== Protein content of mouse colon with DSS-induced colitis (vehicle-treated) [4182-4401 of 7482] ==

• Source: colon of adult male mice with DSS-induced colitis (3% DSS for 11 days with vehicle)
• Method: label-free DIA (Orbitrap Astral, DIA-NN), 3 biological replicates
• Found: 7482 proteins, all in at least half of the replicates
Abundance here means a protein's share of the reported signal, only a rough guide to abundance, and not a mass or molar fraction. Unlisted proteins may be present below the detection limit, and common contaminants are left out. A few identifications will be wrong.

Rank,Symbol,Amount (ppm),Found in
4182,Ephb4,16,3/3
4183,Nudt4,16,3/3
4184,Cox7a2l,16,3/3
4185,Mtpap,16,3/3
4186,Lancl2,16,3/3
4187,Clcn2,16,3/3
4188,Ldb3,16,3/3
4189,Fblim1,15,3/3
4190,Crtap,15,3/3
4191,Ncam2,15,3/3
4192,Fip1l1,15,3/3
4193,Emb,15,3/3
4194,Ppp1r21,15,3/3
4195,Rabgef1,15,3/3
4196,Hnf4a,15,3/3
4197,Wbp11,15,3/3
4198,Cyp27a1,15,3/3
4199,Ifngr1,15,3/3
4200,Rhpn2,15,3/3
4201,Tarbp2,15,3/3
4202,Srsf9,15,3/3
4203,Pycr1,15,3/3
4204,Tbc1d5,15,3/3
4205,Tnpo3,15,3/3
4206,Oplah,15,3/3
4207,Xab2,15,3/3
4208,Bicd2,15,3/3
4209,Dock5,15,3/3
4210,Nrp2,15,3/3
4211,Birc6,15,3/3
4212,Ina,15,3/3
4213,Irf2bp2,15,3/3
4214,Trmt10c,15,3/3
4215,Xrcc5,15,3/3
4216,Dpp9,15,3/3
4217,Cend1,15,3/3
4218,Commd10,15,3/3
4219,Gtf2h5,15,3/3
4220,Ccny,15,3/3
4221,Tpmt,15,3/3
4222,Mrps5,15,3/3
4223,Mrpl28,15,3/3
4224,Lamb3,15,3/3
4225,Mrps25,15,3/3
4226,Hspbp1,15,3/3
4227,Pxk,15,3/3
4228,Fpr2,15,3/3
4229,Atp6ap1,15,3/3
4230,Rrp1,15,3/3
4231,Rab43,15,3/3
4232,Man2b2,15,3/3
4233,Prkg1,15,3/3
4234,Pter,15,3/3
4235,Cd2bp2,15,3/3
4236,Ces2a,15,3/3
4237,Dgkz,15,3/3
4238,Afm,15,3/3
4239,Fer,15,3/3
4240,Gpx8,15,3/3
4241,Igkv6-17,15,3/3
4242,Col5a3,15,3/3
4243,Pfkfb4,15,3/3
4244,Cpsf2,15,3/3
4245,Sowahc,15,3/3
4246,Fbxo6,15,3/3
4247,Pisd,15,3/3
4248,Bcl2l13,15,3/3
4249,F830016B08Rik,15,3/3
4250,Cyp3a13,15,3/3
4251,Washc5,15,3/3
4252,Fads2,15,3/3
4253,Pus1,15,3/3
4254,Arfgef2,15,3/3
4255,Sgsm3,15,3/3
4256,Slc2a3,15,3/3
4257,Skic2,15,3/3
4258,Pym1,15,3/3
4259,Ubr3,15,3/3
4260,Xrcc6,15,3/3
4261,Mta3,15,3/3
4262,Odr4,15,3/3
4263,Gatad2a,15,3/3
4264,Mtch1,15,3/3
4265,Gatad2b,15,3/3
4266,Baz1b,15,3/3
4267,Epb41,15,3/3
4268,Mmgt1,15,3/3
4269,Fgd4,15,3/3
4270,Vamp7,15,3/3
4271,Tmed1,15,3/3
4272,Sil1,15,3/3
4273,Bnip1,15,3/3
4274,Grp,15,3/3
4275,Adprs,15,3/3
4276,Nrf1,15,3/3
4277,Oxsm,15,3/3
4278,Pcp4,15,3/3
4279,Dus3l,15,3/3
4280,Ubap2,15,3/3
4281,Sccpdh,15,3/3
4282,Mtm1,15,3/3
4283,Oga,15,3/3
4284,Trip13,15,3/3
4285,Mrpl19,15,3/3
4286,Cmc2,15,3/3
4287,Mrps26,15,3/3
4288,Exosc5,15,3/3
4289,Tom1l2,15,3/3
4290,Fhip2a,15,3/3
4291,Nsd2,15,3/3
4292,Mgat3,15,3/3
4293,Mrpl48,15,3/3
4294,Ppp6r2,15,3/3
4295,Nudcd3,15,3/3
4296,Shc1,15,3/3
4297,Csf1r,15,3/3
4298,Mpp7,15,3/3
4299,Mrpl51,15,3/3
4300,Ints12,15,3/3
4301,Map7d1,15,3/3
4302,Ado,15,3/3
4303,Wapl,14,3/3
4304,Oma1,14,3/3
4305,Bloc1s1,14,3/3
4306,Luzp1,14,3/3
4307,Gpr107,14,3/3
4308,Rbm7,14,3/3
4309,Dcp1a,14,3/3
4310,Wdr37,14,3/3
4311,Pak1ip1,14,3/3
4312,Dvl1,14,3/3
4313,Cog4,14,3/3
4314,Zswim8,14,3/3
4315,Psme3ip1,14,3/3
4316,Slc35e1,14,3/3
4317,Bckdk,14,3/3
4318,Smim20,14,3/3
4319,Mtmr6,14,3/3
4320,Abhd10,14,3/3
4321,Ctse,14,3/3
4322,Nudt3,14,3/3
4323,Chid1,14,3/3
4324,Slc2a4,14,3/3
4325,Lpar1,14,3/3
4326,Cdkn2aip,14,3/3
4327,Toe1,14,3/3
4328,Cstf2t,14,3/3
4329,Ceacam20,14,3/3
4330,Polr2i,14,3/3
4331,Exosc4,14,3/3
4332,Kti12,14,3/3
4333,Scrn2,14,3/3
4334,Ldhd,14,3/3
4335,Coq3,14,3/3
4336,Gpt,14,3/3
4337,Nadk2,14,3/3
4338,Stag2,14,3/3
4339,Slc35b2,14,3/3
4340,Cwc15,14,3/3
4341,Uhrf1,14,3/3
4342,Gnl3l,14,3/3
4343,Ehf,14,2/3
4344,Ubl7,14,3/3
4345,Fsd1l,14,3/3
4346,Pex3,14,3/3
4347,Cd163,14,3/3
4348,Rbms3,14,3/3
4349,Aamdc,14,3/3
4350,Hook1,14,3/3
4351,Pfn2,14,3/3
4352,Atr,14,3/3
4353,Pdp1,14,3/3
4354,Tbc1d22a,14,3/3
4355,Ints9,14,3/3
4356,Nradd,14,3/3
4357,Rab28,14,3/3
4358,Lrrc8a,14,3/3
4359,Tsr1,14,3/3
4360,Miga2,14,3/3
4361,Erlin1,14,3/3
4362,Rbm10,14,3/3
4363,Sipa1l1,14,3/3
4364,Slc27a1,14,3/3
4365,Slc35f6,14,3/3
4366,Calhm6,14,3/3
4367,Pxdn,14,3/3
4368,Apobec3,14,3/3
4369,Cdk2,14,3/3
4370,Isy1,14,3/3
4371,Tmem65,14,3/3
4372,Mrs2,14,3/3
4373,Ears2,14,3/3
4374,Nf2,14,3/3
4375,Inpp5a,14,3/3
4376,Mff,14,3/3
4377,Clec3b,14,3/3
4378,Galnt5,14,3/3
4379,Slc7a1,14,3/3
4380,Clic6,14,3/3
4381,Akap8l,14,3/3
4382,Entpd6,14,3/3
4383,Commd8,14,3/3
4384,Dglucy,14,3/3
4385,Abcb7,14,3/3
4386,Rfc4,14,3/3
4387,Gnpda2,14,3/3
4388,Znf830,14,3/3
4389,Nipbl,14,3/3
4390,Iscu,14,3/3
4391,Washc4,14,3/3
4392,Mlf2,14,3/3
4393,Lyve1,14,3/3
4394,Llgl1,14,3/3
4395,Hells,14,3/3
4396,Akap8,14,3/3
4397,Ftsj1,14,3/3
4398,Ascc2,14,3/3
4399,Map7,14,3/3
4400,Mgmt,14,3/3
4401,Isca2,14,3/3